LOC123397978 – Predicted protein, Hordeum vulgare

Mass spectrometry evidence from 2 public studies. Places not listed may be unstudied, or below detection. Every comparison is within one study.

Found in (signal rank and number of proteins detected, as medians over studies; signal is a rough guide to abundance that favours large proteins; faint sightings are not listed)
  root [#530 of 1900 (1 study)]
  shoot [#660 of 1800 (1 study)]
  root tip [#1500 of 3900 (1 study)]